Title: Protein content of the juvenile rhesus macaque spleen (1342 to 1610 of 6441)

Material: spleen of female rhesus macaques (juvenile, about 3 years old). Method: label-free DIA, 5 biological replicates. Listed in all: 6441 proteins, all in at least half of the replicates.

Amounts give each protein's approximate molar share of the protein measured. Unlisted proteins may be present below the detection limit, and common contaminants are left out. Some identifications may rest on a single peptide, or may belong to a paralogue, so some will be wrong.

EFTUD2 (116 kDa U5 small nuclear ribonucleoprotein component) [G7NIZ0]	42 ppm
PCYOX1 (Prenylcysteine oxidase 1) [F7HQU2]	42 ppm
EGK_14422 (Tubulin beta chain) [G7MQH0]	42 ppm
TBC1D9B (TBC1 domain family member 9B) [F6VDB3]	42 ppm
A0A1D5Q285	42 ppm, seen in 4 of 5
ATP5MF (Pentatricopeptide repeat-containing protein 1, mitochondrial) [A0A1D5Q3R2]	42 ppm
F7ERJ8	42 ppm
EGK_14797 (Man1/Src1-like C-terminal domain-containing protein) [G7MRR3]	42 ppm
CYC1 (Cytochrome c1, heme protein, mitochondrial) [F7DMP6]	42 ppm
LRRC47 (Leucine-rich repeat-containing protein 47) [H9F6E2]	42 ppm
A0A1D5RFA2	42 ppm
A0A1D5R7I1	42 ppm
CTBP2 (C-terminal-binding protein 2) [F7ERU1]	42 ppm
AMPD2 (AMP deaminase) [H9FSZ2]	42 ppm
HSD17B12 (Very-long-chain 3-oxoacyl-CoA reductase) [H9FVA1]	42 ppm
A0A1D5QMC0	42 ppm
AFAP1L2 (Actin filament-associated protein 1-like 2) [A0A1D5RGB8]	41 ppm
DNM3 (Dynamin-3) [F7FCG5]	41 ppm
F7GJL7	41 ppm
RAB10 (small monomeric GTPase) [G7N9K6]	41 ppm
F7FF95	41 ppm
CTNNB1 (Catenin beta-1) [F7GNE4]	41 ppm
TTR (Transthyretin) [A0A1D5QXZ0]	41 ppm
F6WLV7	41 ppm
QDPR (Dihydropteridine reductase) [F6TQR0]	41 ppm
EGK_05273 (Echinoderm microtubule-associated protein-like 4) [G7N9Y1]	41 ppm
ARHGEF2 (Rho guanine nucleotide exchange factor 2) [F7BYT9]	41 ppm
A0A1D5QB71	41 ppm
F7GYA0	41 ppm
DDX6 (Probable ATP-dependent RNA helicase DDX6) [H9FQP5]	41 ppm
AARS (Alanine--tRNA ligase) [G7NR10]	41 ppm
ATP8B2 (Phospholipid-transporting ATPase) [F7E4P7]	41 ppm
LOC708660 (Ubiquinol-cytochrome c reductase hinge protein) [F6Z424]	41 ppm
KIF5B (Kinesin-like protein) [F6TKP6]	40 ppm
CPSF6 (Cleavage and polyadenylation specificity factor subunit 6) [A0A1D5R0C8]	40 ppm
PCNP (PEST proteolytic signal-containing nuclear protein) [F6R4G2]	40 ppm
EGK_10923 (Napsin-A) [G7NLR4]	40 ppm, seen in 3 of 5
UGGT1 (UDP-glucose ceramide glucosyltransferase-like 1) [F7DV55]	40 ppm
FAH (Fumarylacetoacetase) [F7HLF5]	40 ppm
EGK_01687 (40S ribosomal protein S25) [G7MEN0]	40 ppm
PAFAH1B2 (Platelet-activating factor acetylhydrolase IB subunit alpha2) [F6WXP0]	40 ppm
XPO1 (Exportin-1) [F6ZZ03]	40 ppm
EGK_14672 (ATP-binding cassette sub-family F member 1) [G7MRF3]	40 ppm
A0A1D5QGI9	40 ppm
F7G4E9	40 ppm
TUBA1B (Tubulin alpha chain) [F6X061]	40 ppm
F7C2N6	40 ppm, seen in 4 of 5
TNS3 (Tensin 3) [A0A1D5R7H7]	40 ppm
DERL1 (Derlin) [A0A1D5QL17]	40 ppm
LRP1 (Prolow-density lipoprotein receptor-related protein 1) [H9EMK7]	40 ppm
PICALM (Phosphatidylinositol-binding clathrin assembly protein) [H9G0D4]	40 ppm
A0A1D5RJ26	40 ppm
ADD1 (Alpha-adducin) [A0A1D5R5T2]	40 ppm
SMC3 (Structural maintenance of chromosomes protein) [G7N144]	40 ppm
SACM1L (Phosphatidylinositol-3-phosphatase SAC1) [F7CVR8]	40 ppm
PSMD8 (26S proteasome non-ATPase regulatory subunit 8) [H9F7V1]	40 ppm
FLII (Protein flightless-1 homolog) [H9FRR8]	40 ppm
CAMK2D (calcium/calmodulin-dependent protein kinase) [F6UGY3]	39 ppm
F6S2N2	39 ppm
A0A1D5QB27	39 ppm
F6XPQ9	39 ppm, seen in 4 of 5
F7GSN5	39 ppm
SGTA (Small glutamine-rich tetratricopeptide repeat-containing protein alpha) [F7FGF5]	39 ppm
TCERG1 (Transcription elongation regulator 1) [A0A1D5Q9H3]	39 ppm
GLS (glutaminase) [H9ESE7]	39 ppm
RNPEP (Aminopeptidase B) [A0A1D5Q912]	39 ppm
ANKDD1A (Ankyrin repeat and death domain containing 1A) [F7G8D5]	39 ppm
EGK_04171 (Arf-GAP domain-containing protein) [G7N5F9]	39 ppm
RAB35 (Ras-related protein Rab-35) [H9EPF1]	39 ppm
ATL3 (Atlastin GTPase 3) [H9FSM0]	39 ppm
LOC100428304 (AIG1-type G domain-containing protein) [A0A1D5R3T7]	39 ppm
IGF2R (Cation-independent mannose-6-phosphate receptor) [F6RDI1]	39 ppm
MX1 (Interferon-induced GTP-binding protein Mx1) [A1E2I4]	39 ppm
AP2A2 (AP-2 complex subunit alpha) [H9Z5S3]	39 ppm
GARS1 (Glycine--tRNA ligase) [H9FSS9]	39 ppm
APPL1 (DCC-interacting protein 13-alpha) [A0A1D5QC91]	39 ppm
LYPLA2 (palmitoyl-protein hydrolase) [F7CKM3]	39 ppm
TCOF1 (Treacle ribosome biosis factor 1) [A0A1D5R7L3]	39 ppm
EGK_10517 (Cytochrome c oxidase subunit 7A1, mitochondrial) [G7NMT6]	39 ppm
ACY1 (Aminoacylase-1) [H9EWL7]	39 ppm
EGK_17115 (Dedicator of cytokinesis protein 2) [G7MVV3]	39 ppm
ZBTB32 (Zinc finger and BTB domain-containing protein 32) [F7BU31]	39 ppm
FH (Fumarate hydratase, mitochondrial) [F6VWV9]	39 ppm
EGK_06490 (Lymphatic vessel endothelial hyaluronic acid receptor 1) [G7NDX5]	39 ppm
GTF2I (General transcription factor II-I) [A0A1D5Q4U1]	39 ppm
EGK_18389 (Acylphosphatase) [G7MYU3]	39 ppm
PPIL1 (Peptidyl-prolyl cis-trans isomerase) [G7MP64]	38 ppm
A0A1D5QJX6	38 ppm
A0A1D5QG35	38 ppm
A0A1D5QZG2	38 ppm
AIMP2 (Aminoacyl tRNA synthase complex-interacting multifunctional protein 2) [G7MNN1]	38 ppm
F6TM49	38 ppm
ELMO1 (Engulfment and cell motility 1) [F7DM33]	38 ppm
EGK_04932 (Collagen alpha-3(VI) chain) [G7N991]	38 ppm
EGK_08894 (Beta-2-glycoprotein 1) [G7NJA8]	38 ppm
GNAI3 (G protein subunit alpha i3) [F6VL43]	38 ppm
TBCK (TBC1 domain containing kinase) [A0A1D5Q5Q1]	38 ppm
TP53RK (non-specific serine/threonine protein kinase) [G7N4L7]	38 ppm
MAPK3 (Mitogen-activated protein kinase) [H9F856]	38 ppm
EML3 (Echinoderm microtubule-associated protein-like 3) [H9FSH0]	38 ppm
ASPN (Asporin) [G7NF18]	38 ppm
SH3GLB1 (Endophilin-B1) [A0A1D5Q796]	38 ppm
A0A1D5REF1	38 ppm
NHP2 (H/ACA ribonucleoprotein complex subunit 2) [I0FLZ7]	38 ppm
F6ZZM5	38 ppm
NDUFA13 (NADH dehydrogenase [ubiquinone] 1 alpha subcomplex subunit 13) [I0FJX5]	37 ppm
AP2S1 (AP-2 complex subunit sigma) [A0A1D5QDS7]	37 ppm
GLRX3 (Glutaredoxin-3) [F7HH37]	37 ppm
FARSA (Phenylalanine--tRNA ligase alpha subunit) [A0A1D5Q1V6]	37 ppm
MYOF (Myoferlin) [F7EFN9]	37 ppm
EGK_09508 (Tubulin beta chain) [G7NK87]	37 ppm
F6PUT7	37 ppm
MLEC (Malectin) [F7HJM2]	37 ppm
NDUFA5 (NADH dehydrogenase [ubiquinone] 1 alpha subcomplex subunit 5) [I0FJB7]	37 ppm
HSP90AA1 (Heat shock protein HSP 90-alpha isoform 2) [H9F7Z4]	37 ppm
ALDH7A1 (Alpha-aminoadipic semialdehyde dehydrogenase) [H9FV16]	37 ppm
EGK_05469 (Mannosyl-oligosaccharide glucosidase) [G7NAE3]	37 ppm
F6TU25	37 ppm
NUP93 (Nuclear pore complex protein Nup93) [G7NPT2]	37 ppm
NRP1 (Neuropilin) [F7HHM6]	37 ppm
SUPT16H (FACT complex subunit) [G7MWS8]	37 ppm
RAP2B (Ras-related protein Rap-2) [H9EUA4]	37 ppm
ATP6V0D1 (V-type proton ATPase subunit) [A0A1D5RDE4]	37 ppm
F6SMC2	37 ppm
UBE2M (NEDD8-conjugating enzyme UBC12) [F6Z6D4]	37 ppm
A0A1D5Q2L0	37 ppm
TMOD1 (Tropomodulin-1) [A0A1D5RHC4]	37 ppm
EGK_14548 (Histone H2B) [G7MR25]	37 ppm
RBM22 (Pre-mRNA-splicing factor RBM22) [F6PL59]	37 ppm
PIK3R1 (Phosphatidylinositol 3-kinase regulatory subunit alpha) [F7BZL6]	36 ppm
EGK_14330 (AIG1-type G domain-containing protein) [G7MNA3]	36 ppm
AHSA1 (Activator of 90 kDa heat shock protein ATPase homolog 1) [A0A1D5QXA8]	36 ppm
OXSR1 (Serine/threonine-protein kinase OSR1) [A0A1D5R0F4]	36 ppm
ALDH1B1 (aldehyde dehydrogenase (NAD(+))) [F7H5N9]	36 ppm
DPY19L1 (Dpy-19 like C-mannosyltransferase 1) [A0A1D5Q5I9]	36 ppm
EGK_01080 (UDENN domain-containing protein) [F7HGZ3]	36 ppm
RAB8A (small monomeric GTPase) [F7AVY7]	36 ppm
F7BC73 (15-oxoprostaglandin 13-reductase)	36 ppm
BRI3BP (BRI3-binding protein) [F7CM78]	36 ppm, seen in 4 of 5
F7GXQ7	36 ppm
A0A1D5R2G8	36 ppm
CRKL (Crk-like protein) [F6VK11]	36 ppm
CD46 (Membrane cofactor protein) [F7DT60]	36 ppm
CZIB (CXXC motif containing zinc binding protein) [F6SJD2]	36 ppm
A0A1D5QQW2	36 ppm
MYO1G (Myosin-Ig) [H9ZC89]	36 ppm
LMCD1 (LIM and cysteine-rich domains protein 1) [G7MKT4]	36 ppm
EEA1 (Early endosome antigen 1) [A0A1D5RFK5]	36 ppm
A0A1D5QUF4	36 ppm
SF3A1 (Splicing factor 3A subunit 1) [F7GEU6]	36 ppm
GPD2 (Glycerol-3-phosphate dehydrogenase) [A0A1D5RJ98]	36 ppm
SLC25A1 (Tricarboxylate transport protein, mitochondrial) [A0A1D5RH47]	36 ppm
SRRM2 (Serine/arginine repetitive matrix 2) [A0A1D5RIX1]	36 ppm
PSMD6 (26S proteasome non-ATPase regulatory subunit 6) [F7GFM2]	36 ppm
ARRB1 (Beta-arrestin-1) [H9FUE7]	36 ppm
PLXNB1 (Plexin-B1) [A0A1D5QMB8]	36 ppm
EGK_03638 (LIM zinc-binding domain-containing protein) [G7N6Y9]	36 ppm
EGK_09570 (Rho-associated protein kinase 1) [G7NKG1]	36 ppm
NDUFB4 (NADH dehydrogenase [ubiquinone] 1 beta subcomplex subunit 4) [F7GV51]	35 ppm
PPIF (Peptidyl-prolyl cis-trans isomerase) [F7EJE1]	35 ppm
IFT122 (Intraflagellar transport protein 122 homolog) [F6VBT6]	35 ppm
A0A1D5Q4G7	35 ppm
ERGIC1 (Endoplasmic reticulum-Golgi intermediate compartment protein) [F6V773]	35 ppm
CSRP2 (Cysteine and glycine-rich protein 2) [H9ENY8]	35 ppm
BIN1 (Bridging integrator 1) [A0A1D5Q949]	35 ppm
EVL (Ena/VASP-like protein) [A0A1D5QC92]	35 ppm
UBE2L6 (E2 ubiquitin-conjugating enzyme) [F7BFH8]	35 ppm
MS4A1 (Membrane-spanning 4-domains subfamily A member 1) [A0A1D5QH81]	35 ppm
PRPSAP2 (Phosphoribosyl pyrophosphate synthase-associated protein 2) [G8F168]	35 ppm
NMT1 (Glycylpeptide N-tetradecanoyltransferase) [A0A1D5QTZ0]	35 ppm
BPHL (Biphenyl hydrolase like) [F6THD9]	35 ppm
EGK_04008 (CCHC-type domain-containing protein) [G7N7U7]	35 ppm
EGK_00472 (Protein 4.1) [G7MI09]	35 ppm
SMC1A (Structural maintenance of chromosomes protein) [G7NRH2]	35 ppm
EGK_10578 (Delta(3,5)-Delta(2,4)-dienoyl-CoA isomerase, mitochondrial) [G7NNJ2]	35 ppm
EGK_14023 (Nicotinamide phosphoribosyltransferase) [G7MM33]	34 ppm
CLIC2 (Chloride intracellular channel protein 2) [F6YUR9]	34 ppm
CPSF7 (Cleavage and polyadenylation specificity factor subunit 7) [A0A1D5QDE6]	34 ppm
NUP210 (Nuclear pore membrane glycoprotein 210) [H9YVA8]	34 ppm
ACAP2 (Arf-GAP with coiled-coil, ANK repeat and PH domain-containing protein) [F6XJJ0]	34 ppm
GSDMD (Gasdermin D) [F7AAC4]	34 ppm
LETM1 (Mitochondrial proton/calcium exchanger protein) [A0A1D5QZE9]	34 ppm
PCK2 (Phosphoenolpyruvate carboxykinase [GTP], mitochondrial) [F7E8L2]	34 ppm
DERA (Deoxyribose-phosphate aldolase) [F6XLA4]	34 ppm
LCN2 (Neutrophil gelatinase-associated lipocalin) [I0FM65]	34 ppm
BPGM (Phosphoglycerate mutase) [H9ER39]	34 ppm
SAMM50 (SAMM50 sorting and assembly machinery component) [A0A1D5R0W5]	34 ppm
A0A1D5R0K1	34 ppm
EGK_08080 (Death effector filament-forming ced-4-like apoptosis protein) [G7NI57]	34 ppm
CFH (Complement factor H) [H9H3P6]	34 ppm
ZC3HAV1 (Zinc finger CCCH-type antiviral protein 1 isoform 1) [H9ZBD3]	34 ppm
EGK_13027 (Synaptic vesicle membrane protein VAT-1-like protein-like protein) [G7NR42]	34 ppm, seen in 4 of 5
PEA15 (Astrocytic phosphoprotein PEA-15) [G7ME67]	34 ppm
EGK_12114 (VWFA domain-containing protein) [G7MJV6]	34 ppm
GEMIN5 (Gem-associated protein 5) [F7HTP5]	34 ppm
EGK_04130 (Thioredoxin reductase 1, cytoplasmic) [G7N5B1]	34 ppm
IDH3G (Isocitrate dehydrogenase [NAD] subunit, mitochondrial) [A0A1D5QTA6]	34 ppm
A0A1D5RBQ9	34 ppm
DDX39A (RNA helicase) [A0A1D5RCV1]	34 ppm
AFG2A (ATPase family gene 2 protein homolog A) [F6SX15]	34 ppm
A0A1D5Q8X5	34 ppm
UBA6 (Ubiquitin-like modifier-activating enzyme 6) [H9FWM4]	34 ppm
COPB1 (Coatomer subunit beta) [G7NDV5]	33 ppm
A0A1D5Q1G9	33 ppm
CTSA (Carboxypeptidase) [A0A1D5QXD6]	33 ppm
IKZF3 (Zinc finger protein Aiolos) [F7HBL6]	33 ppm
SPTA1 (Spectrin alpha chain, erythrocytic 1) [F7HJP2]	33 ppm
A0A1D5RAV0	33 ppm
TMEM33 (Transmembrane protein 33) [F7H2H1]	33 ppm
PRMT5 (Protein arginine N-methyltransferase 5) [H9FNP7]	33 ppm
LOC695047 (Regulator of solute carriers 1) [A0A1D5QLY4]	33 ppm
H1-1 (H1.1 linker histone, cluster member) [G7MR13]	33 ppm
PSMC6 (26S proteasome regulatory subunit 10B) [H9FXF5]	33 ppm
PAFAH1B1 (Platelet-activating factor acetylhydrolase IB subunit alpha) [F7AE78]	33 ppm
A0A1D5Q3F3	33 ppm
IAH1 (Isoamyl acetate-hydrolyzing esterase 1 homolog) [F7EV90]	33 ppm
LGALS3 (Galectin) [F7ETJ8]	33 ppm
PUF60 (Poly(U)-binding-splicing factor PUF60) [F7FN20]	33 ppm
F7H0J5	33 ppm
TES (Testin) [F7ERF2]	33 ppm
ITGAX (Integrin subunit alpha X) [F7CSW8]	33 ppm
LNPEP (Leucyl-cystinyl aminopeptidase) [F7A1I2]	33 ppm
UBLCP1 (Ubiquitin-like domain-containing CTD phosphatase 1) [F6VI02]	33 ppm
SAP18 (Histone deacetylase complex subunit SAP18) [F7CXR4]	33 ppm
A0A1D5RAG9	33 ppm
TMX4 (Thioredoxin related transmembrane protein 4) [F7HDA1]	33 ppm
PRKCB (Protein kinase C) [F7BYI4]	33 ppm
CRK (Adapter molecule crk) [H9FQ57]	33 ppm
DC-SIGN (Putative mannose-binding C-type lectin) [A5X2X8]	33 ppm
GSPT1 (G1 to S phase transition 1) [A0A1D5QHP9]	33 ppm
GYG1 (glycogenin glucosyltransferase) [A0A1D5RA91]	33 ppm
FKBP4 (peptidylprolyl isomerase) [H9ERN7]	33 ppm
A0A1D5RAS0	32 ppm
EGK_06873 (Adrenal ferredoxin) [G7NBZ7]	32 ppm
SCCPDH (Saccharopine dehydrogenase-like oxidoreductase) [H9ERF4]	32 ppm
IARS (Isoleucine--tRNA ligase, cytoplasmic) [H9Z8F3]	32 ppm
ETHE1 (Persulfide dioxygenase ETHE1, mitochondrial) [G7NM78]	32 ppm
A0A1D5Q076	32 ppm, seen in 4 of 5
USO1 (General vesicular transport factor p115) [H9ERT9]	32 ppm
A0A1D5QJB5	32 ppm
HNMT (Histamine N-methyltransferase) [I0FKM0]	32 ppm
SPN (Sialophorin) [F7FTV3]	32 ppm
PSMB3 (Proteasome subunit beta) [F7EIY0]	32 ppm
SMARCC2 (SWI/SNF complex subunit SMARCC2 isoform b) [H9FYS1]	32 ppm
EGK_16447 (Complement component C7) [G7MV54]	32 ppm
TGFB1I1 (Transforming growth factor beta-1-induced transcript 1 protein) [A0A1D5QK16]	32 ppm
PLIN3 (Perilipin) [G7NMI2]	32 ppm
PYCR2 (Pyrroline-5-carboxylate reductase) [F7GP60]	32 ppm
MTA2 (Metastasis associated 1 family member 2) [F7EC89]	32 ppm
SIPA1 (Signal-induced proliferation-associated protein 1) [H9ZCI7]	32 ppm
PSMD1 (26S proteasome non-ATPase regulatory subunit 1) [H9FXF7]	32 ppm
DPM3 (Dolichol-phosphate mannosyltransferase subunit 3) [F6R3K4]	32 ppm
RCN1 (Reticulocalbin-1) [H9EU26]	32 ppm
EGK_16678 (Stabilin-1) [G7MV93]	32 ppm
UCHL1 (Ubiquitin carboxyl-terminal hydrolase) [A0A1D5RBB0]	32 ppm
A0A1D5QG24	32 ppm
UPF1 (Regulator of nonsense transcripts 1) [A0A1D5Q6X2]	32 ppm
MZB1 (Plasma cell-induced resident endoplasmic reticulum protein) [G7MSY0]	32 ppm
PITPNB (Phosphatidylinositol transfer protein beta isoform) [F7G7C4]	32 ppm
F7H2K5	32 ppm
A0A1D5Q3W5	32 ppm
PSMD13 (26S proteasome non-ATPase regulatory subunit 13) [A0A1D5QXJ6]	32 ppm
A0A1D5QMW6	32 ppm
EGK_04781 (Tensin-1) [G7N8W0]	32 ppm
F7HI62 (Microtubule-associated proteins 1A/1B light chain 3B)	32 ppm
GLB1 (Beta-galactosidase) [A0A1D5QY12]	32 ppm
A0A1D5QSH8 (MICOS complex subunit MIC13)	32 ppm
LOC703365 (Heteroous nuclear ribonucleoprotein H2) [A0A1D5Q9E9]	32 ppm
HM13 (Histocompatibility minor 13) [F7BY21]	32 ppm